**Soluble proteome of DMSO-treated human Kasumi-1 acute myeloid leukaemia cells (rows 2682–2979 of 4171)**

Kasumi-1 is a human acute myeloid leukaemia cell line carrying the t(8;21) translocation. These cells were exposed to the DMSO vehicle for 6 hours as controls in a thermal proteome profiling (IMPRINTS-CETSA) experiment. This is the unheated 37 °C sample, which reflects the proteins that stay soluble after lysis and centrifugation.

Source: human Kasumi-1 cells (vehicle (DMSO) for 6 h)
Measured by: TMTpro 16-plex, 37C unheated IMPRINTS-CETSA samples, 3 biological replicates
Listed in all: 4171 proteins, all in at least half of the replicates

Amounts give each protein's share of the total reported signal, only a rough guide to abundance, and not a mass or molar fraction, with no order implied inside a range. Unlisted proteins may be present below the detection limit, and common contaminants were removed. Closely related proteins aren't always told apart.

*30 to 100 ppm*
AAMP, Angio-associated migratory cell protein
ACADSB, Short/branched chain specific acyl-CoA dehydrogenase, mitochondrial
ACOT11, Acyl-coenzyme A thioesterase 11
ACSS2, Acetyl-coenzyme A synthetase, cytoplasmic
ADISSP, Adipose-secreted signaling protein
AGA, N(4)-(beta-N-acetylglucosaminyl)-L-asparaginase
AGFG1, Arf-GAP domain and FG repeat-containing protein 1
AGMAT, Guanidino acid hydrolase, mitochondrial
ANKRD13A, Ankyrin repeat domain-containing protein 13A
ARFGAP1, ADP-ribosylation factor GTPase-activating protein 1
ARFIP2, Arfaptin-2
ARHGEF7, Rho guanine nucleotide exchange factor 7
ARL8B, ADP-ribosylation factor-like protein 8B
ARPP19, cAMP-regulated phosphoprotein 19
ARRB2, Beta-arrestin-2
ASAP2, Arf-GAP with SH3 domain, ANK repeat and PH domain-containing protein 2
ASCC3, Activating signal cointegrator 1 complex subunit 3
ATG16L1, Autophagy-related protein 16-1
ATPAF1, ATP synthase mitochondrial F1 complex assembly factor 1
ATRN, Attractin
ATXN3, Ataxin-3
ATXN7L3B, Ataxin-7-like protein 3B
BLOC1S1, Biogenesis of lysosome-related organelles complex 1 subunit 1
BRD4, Bromodomain-containing protein 4
C5orf22, UPF0489 protein C5orf22
CALCOCO1, Calcium-binding and coiled-coil domain-containing protein 1
CAPNS1, Calpain small subunit 1
CARD8, Caspase recruitment domain-containing protein 8
CARNMT1, Carnosine N-methyltransferase
CASP2, Caspase-2
CBFB, Core-binding factor subunit beta
CBLL1, E3 ubiquitin-protein ligase Hakai
CBX1, Chromobox protein homolog 1
CC2D1B, Coiled-coil and C2 domain-containing protein 1B
CCDC88B, Coiled-coil domain-containing protein 88B
CCDC91, Coiled-coil domain-containing protein 91
CCNB2, G2/mitotic-specific cyclin-B2
CCNK, Cyclin-K
CDAN1, Codanin-1
CDC20, Cell division cycle protein 20 homolog
CDC45, Cell division control protein 45 homolog
CDCA2, Cell division cycle-associated protein 2
CDK5RAP2, CDK5 regulatory subunit-associated protein 2
CEP131, Centrosomal protein of 131 kDa
CEP41, Centrosomal protein of 41 kDa
CEP43, Centrosomal protein 43
CGREF1, Cell growth regulator with EF hand domain protein 1
CHM, Rab proteins geranylgeranyltransferase component A 1
CHTF18, Chromosome transmission fidelity protein 18 homolog
CLP1, Polyribonucleotide 5'-hydroxyl-kinase Clp1
CMAS, N-acylneuraminate cytidylyltransferase
COG4, Conserved oligomeric Golgi complex subunit 4
COL2A1, Collagen alpha-1(II) chain
COMMD5, COMM domain-containing protein 5
COQ9, Ubiquinone biosynthesis protein COQ9, mitochondrial
CROCC, Rootletin
CSTB, Cystatin-B
CTSB, Cathepsin B
CTSS, Cathepsin S
DCTN6, Dynactin subunit 6
DDX56, Probable ATP-dependent RNA helicase DDX56
DHRS4, Dehydrogenase/reductase SDR family member 4
DHX30, ATP-dependent RNA helicase DHX30
DNAJC21, DnaJ homolog subfamily C member 21
DNPH1, 5-hydroxymethyl-dUMP N-hydrolase
DOK1, Docking protein 1
DOK2, Docking protein 2
DTL, Denticleless protein homolog
DUS2, tRNA-dihydrouridine(20) synthase [NAD(P)+]-like
EDRF1, Erythroid differentiation-related factor 1
EEFSEC, Selenocysteine-specific elongation factor
EHBP1L1, EH domain-binding protein 1-like protein 1
EHD4, EH domain-containing protein 4
EIF2D, Eukaryotic translation initiation factor 2D
ENGASE, Cytosolic endo-beta-N-acetylglucosaminidase
EPX, Eosinophil peroxidase
ERG, Transcriptional regulator ERG
ERLIN1, Erlin-1
ETV6, Transcription factor ETV6
EVI2B, Protein EVI2B
EYA3, Protein phosphatase EYA3
F11R, Junctional adhesion molecule A
FAHD1, Oxaloacetate tautomerase FAHD1, mitochondrial
FAM98A, Protein FAM98A
FES, Tyrosine-protein kinase Fes/Fps
FIBP, Acidic fibroblast growth factor intracellular-binding protein
FKBP8, Peptidyl-prolyl cis-trans isomerase FKBP8
FLAD1, FAD synthase
GABPB1, GA-binding protein subunit beta-1
GADD45GIP1, Large ribosomal subunit protein mL64
GALE, UDP-glucose 4-epimerase
GALNT1, Polypeptide N-acetylgalactosaminyltransferase 1
GALT, Galactose-1-phosphate uridylyltransferase
GAR1, H/ACA ribonucleoprotein complex subunit 1
GCA, Grancalcin
GCC2, GRIP and coiled-coil domain-containing protein 2
GGA2, ADP-ribosylation factor-binding protein GGA2
GID8, Glucose-induced degradation protein 8 homolog
GINS1, DNA replication complex GINS protein PSF1
GNA13, Guanine nucleotide-binding protein subunit alpha-13
GNPNAT1, Glucosamine 6-phosphate N-acetyltransferase
GOLGA4, Golgin subfamily A member 4
GOLGA8N, Golgin subfamily A member 8N
GPS2, G protein pathway suppressor 2
GTF2A2, Transcription initiation factor IIA subunit 2
GTF3C4, General transcription factor 3C polypeptide 4
HAUS6, HAUS augmin-like complex subunit 6
HDAC6, Protein deacetylase HDAC6
HDAC7, Histone deacetylase 7
HEBP2, Heme-binding protein 2
IFRD2, Interferon-related developmental regulator 2
IGF2R, Cation-independent mannose-6-phosphate receptor
IKBKB, Inhibitor of nuclear factor kappa-B kinase subunit beta
IL16, Pro-interleukin-16
INTS1, Integrator complex subunit 1
INTS3, Integrator complex subunit 3
ISCA1, Iron-sulfur cluster assembly 1 homolog, mitochondrial
ISOC2, Isochorismatase domain-containing protein 2
ITGA4, Integrin alpha-4
ITGA5, Integrin alpha-5
ITPRID2, Protein ITPRID2
KATNA1, Katanin p60 ATPase-containing subunit A1
KDM5C, Lysine-specific demethylase 5C
KIF13B, Kinesin-like protein KIF13B
KMT2B, Histone-lysine N-methyltransferase 2B
KTI12, Protein KTI12 homolog
KYAT3, Kynurenine--oxoglutarate transaminase 3
LAMP2, Lysosome-associated membrane glycoprotein 2
LAS1L, Ribosomal biogenesis protein LAS1L
LCMT1, Leucine carboxyl methyltransferase 1
LCP2, Lymphocyte cytosolic protein 2
LGALS1, Galectin-1
LRRC42, Leucine-rich repeat-containing protein 42
MAP2K3, Dual specificity mitogen-activated protein kinase kinase 3
MAP3K7, Mitogen-activated protein kinase kinase kinase 7
MAP4K2, Mitogen-activated protein kinase kinase kinase kinase 2
MAPKAPK2, MAP kinase-activated protein kinase 2
MARK3, MAP/microtubule affinity-regulating kinase 3
MAVS, Mitochondrial antiviral-signaling protein
MBD4, Methyl-CpG-binding domain protein 4
MCEE, Methylmalonyl-CoA epimerase, mitochondrial
MED16, Mediator of RNA polymerase II transcription subunit 16
MED20, Mediator of RNA polymerase II transcription subunit 20
METTL2B, tRNA N(3)-cytidine methyltransferase METTL2B
MIA3, Transport and Golgi organization protein 1 homolog
MOCS3, Adenylyltransferase and sulfurtransferase MOCS3
MRPL28, Large ribosomal subunit protein bL28m
MRPL38, Large ribosomal subunit protein mL38
MRPL43, Large ribosomal subunit protein mL43
MRPL46, Large ribosomal subunit protein mL46
MRPS18B, Small ribosomal subunit protein mS40
MRPS34, Small ribosomal subunit protein mS34
MTAP, S-methyl-5'-thioadenosine phosphorylase
MTHFR, Methylenetetrahydrofolate reductase (NADPH)
MYD88, Myeloid differentiation primary response protein MyD88
MYSM1, Deubiquitinase MYSM1
MZT2B, Mitotic-spindle organizing protein 2B
N4BP1, NEDD4-binding protein 1
NCBP3, Nuclear cap-binding protein subunit 3
NCK2, Cytoplasmic protein NCK2
NCSTN, Nicastrin
NDUFAF4, NADH dehydrogenase [ubiquinone] 1 alpha subcomplex assembly factor 4
NDUFAF7, Protein arginine methyltransferase NDUFAF7, mitochondrial
NEDD4L, E3 ubiquitin-protein ligase NEDD4-like
NF2, Merlin
NNT, NAD(P) transhydrogenase, mitochondrial
NOM1, Nucleolar MIF4G domain-containing protein 1
NSRP1, Nuclear speckle splicing regulatory protein 1
NTMT1, N-terminal Xaa-Pro-Lys N-methyltransferase 1
NUDT8, Mitochondrial coenzyme A diphosphatase NUDT8
NUP43, Nucleoporin Nup43
NVL, Nuclear valosin-containing protein-like
OGFOD2, 2-oxoglutarate and iron-dependent oxygenase domain-containing protein 2
ORC3, Origin recognition complex subunit 3
OSBPL8, Oxysterol-binding protein-related protein 8
OSBPL9, Oxysterol-binding protein-related protein 9
PAG1, Phosphoprotein associated with glycosphingolipid-enriched microdomains 1
PAK1IP1, p21-activated protein kinase-interacting protein 1
PCBP3, Poly(rC)-binding protein 3
PDE3B, cGMP-inhibited 3',5'-cyclic phosphodiesterase 3B
PDS5B, Sister chromatid cohesion protein PDS5 homolog B
PDXDC1, Pyridoxal-dependent decarboxylase domain-containing protein 1
PHF10, PHD finger protein 10
PHF8, Histone lysine demethylase PHF8
PIH1D1, PIH1 domain-containing protein 1
PIK3CG, Phosphatidylinositol 4,5-bisphosphate 3-kinase catalytic subunit gamma isoform
PINX1, PIN2/TERF1-interacting telomerase inhibitor 1
PLEKHF2, Pleckstrin homology domain-containing family F member 2
PLTP, Phospholipid transfer protein
POGZ, Pogo transposable element with ZNF domain
PPHLN1, Periphilin-1
PPP2R5C, Serine/threonine-protein phosphatase 2A 56 kDa regulatory subunit gamma isoform
PPP3CB, Serine/threonine-protein phosphatase 2B catalytic subunit beta isoform
PRIM2, DNA primase large subunit
PRKRA, Interferon-inducible double-stranded RNA-dependent protein kinase activator A
PRRC2B, Protein PRRC2B
PRSS57, Serine protease 57
PTP4A2, Protein tyrosine phosphatase type IVA 2
PXK, PX domain-containing protein kinase-like protein
PYCR2, Pyrroline-5-carboxylate reductase 2
R3HDM1, R3H domain-containing protein 1
RAB32, Ras-related protein Rab-32
RAB8A, Ras-related protein Rab-8A
RACGAP1, Rac GTPase-activating protein 1
RAD1, Cell cycle checkpoint protein RAD1
RALGAPA2, Ral GTPase-activating protein subunit alpha-2
RBPJ, Recombining binding protein suppressor of hairless
RCOR1, REST corepressor 1
RECQL5, ATP-dependent DNA helicase Q5
REXO4, RNA exonuclease 4
RIOK2, Serine/threonine-protein kinase RIO2
RNF126, E3 ubiquitin-protein ligase RNF126
RNF2, E3 ubiquitin-protein ligase RING2
RNF31, E3 ubiquitin-protein ligase RNF31
RNF7, RING-box protein 2
RPAP1, RNA polymerase II-associated protein 1
RPAP2, Putative RNA polymerase II subunit B1 CTD phosphatase RPAP2
RPS6KA4, Ribosomal protein S6 kinase alpha-4
RPTOR, Regulatory-associated protein of mTOR
RPUSD2, Pseudouridylate synthase RPUSD2
RRM2B, Ribonucleoside-diphosphate reductase subunit M2 B
RYBP, RING1 and YY1-binding protein
SAAL1, Protein SAAL1
SAP130, Histone deacetylase complex subunit SAP130
SCAF1, Splicing factor, arginine/serine-rich 19
SCPEP1, Retinoid-inducible serine carboxypeptidase
SELENOO, Protein adenylyltransferase SelO, mitochondrial
SETD1A, Histone-lysine N-methyltransferase SETD1A
SIPA1, Signal-induced proliferation-associated protein 1
SLAIN2, SLAIN motif-containing protein 2
SLC25A5, ADP/ATP translocase 2
SMAD4, Mothers against decapentaplegic homolog 4
SMAP1, Stromal membrane-associated protein 1
SMC6, Structural maintenance of chromosomes protein 6
SMG8, Nonsense-mediated mRNA decay factor SMG8
SNRNP40, U5 small nuclear ribonucleoprotein 40 kDa protein
SPC24, Kinetochore protein Spc24
SPDL1, Protein Spindly
SPECC1, Cytospin-B
SPG21, Maspardin
SRA1, Steroid receptor RNA activator 1
SRSF7, Serine/arginine-rich splicing factor 7
STARD7, StAR-related lipid transfer protein 7, mitochondrial
STAT6, Signal transducer and activator of transcription 6
STRN, Striatin
STRN3, Striatin-3
SUMF1, Formylglycine-generating enzyme
SURF6, Surfeit locus protein 6
SZRD1, SUZ RNA-binding domain-containing
TACO1, Translational activator of cytochrome c oxidase 1
TBC1D22A, TBC1 domain family member 22A
TBC1D9B, TBC1 domain family member 9B
TBK1, Serine/threonine-protein kinase TBK1
THUMPD3, tRNA (guanine(6)-N(2))-methyltransferase THUMP3
TIMM10, Mitochondrial import inner membrane translocase subunit Tim10
TIMM8A, Mitochondrial import inner membrane translocase subunit Tim8 A
TLK1, Serine/threonine-protein kinase tousled-like 1
TNFAIP8L2, Tumor necrosis factor alpha-induced protein 8-like protein 2
TNPO2, Transportin-2
TOE1, Target of EGR1 protein 1
TP53BP1, TP53-binding protein 1
TPK1, Thiamine pyrophosphokinase 1
TRAPPC8, Trafficking protein particle complex subunit 8
TRIM11, E3 ubiquitin-protein ligase TRIM11
TRIO, Triple functional domain protein
TRMT1L, tRNA (guanine(27)-N(2))-dimethyltransferase
TRMU, Mitochondrial tRNA-specific 2-thiouridylase 1
TTC38, Tetratricopeptide repeat protein 38
TTC7A, Tetratricopeptide repeat protein 7A
UBE3A, Ubiquitin-protein ligase E3A
UBR2, E3 ubiquitin-protein ligase UBR2
UBTF, Nucleolar transcription factor 1
UCK2, Uridine-cytidine kinase 2
UIMC1, BRCA1-A complex subunit RAP80
URI1, Unconventional prefoldin RPB5 interactor 1
USP16, Ubiquitin carboxyl-terminal hydrolase 16
USP19, Ubiquitin carboxyl-terminal hydrolase 19
USP36, Ubiquitin carboxyl-terminal hydrolase 36
USP4, Ubiquitin carboxyl-terminal hydrolase 4
UTRN, Utrophin
VAPB, Vesicle-associated membrane protein-associated protein B/C
VPS16, Vacuolar protein sorting-associated protein 16 homolog
VPS4A, Vacuolar protein sorting-associated protein 4A
VPS50, Syndetin
VPS52, Vacuolar protein sorting-associated protein 52 homolog
VPS8, Vacuolar protein sorting-associated protein 8 homolog
WBP4, WW domain-binding protein 4
WDFY1, WD repeat and FYVE domain-containing protein 1
WDR55, WD repeat-containing protein 55
WDR74, WD repeat-containing protein 74
WDSUB1, WD repeat, SAM and U-box domain-containing protein 1
XPO4, Exportin-4
YY1, Transcriptional repressor protein YY1
ZBED4, Zinc finger BED domain-containing protein 4
ZMYM2, Zinc finger MYM-type protein 2
ZNF428, Zinc finger protein 428
ZNF706, Zinc finger protein 706
ZNG1C, Zinc-regulated GTPase metalloprotein activator 1C